## mRNA transport regulator MTR2 (MTR2) in Saccharomyces cerevisiae

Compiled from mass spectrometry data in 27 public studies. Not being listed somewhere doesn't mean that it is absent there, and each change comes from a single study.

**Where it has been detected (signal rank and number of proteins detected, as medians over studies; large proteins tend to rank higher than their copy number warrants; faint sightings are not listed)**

- cultured cells | no. 2000 of 3800 (26 studies, middle half 1400 to 2400)

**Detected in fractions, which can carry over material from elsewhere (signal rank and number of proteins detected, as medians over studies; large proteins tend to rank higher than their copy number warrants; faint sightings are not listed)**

- cultured cells, 6,000 g pellet | no. 720 of 4000 (1 study)

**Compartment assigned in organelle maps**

- nucleus | yeast cells

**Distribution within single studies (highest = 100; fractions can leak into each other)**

- fractions of cultured cells: 6,000 g pellet 100, 3,000 g pellet 60, 1,000 g pellet 47, 78,000 g pellet 32, down to 24,000 g pellet 18

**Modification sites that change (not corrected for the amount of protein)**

- T125 phosphorylation (P34232): rapamycin for 1 h vs untreated, in npr1 deletion cells [Saccharomyces cerevisiae cells grown in synthetic dextrose complete medium]: 1.6x higher (n=3)
- T125 phosphorylation (P34232): 8 days of starvation vs exponential growth, both untreated [Saccharomyces cerevisiae cells grown in SD medium]: 4.4x higher (n=3)
- T125 phosphorylation (P34232): heat shock vs exponential growth, both untreated [Saccharomyces cerevisiae cells grown in SD medium]: 1.8x higher (n=3)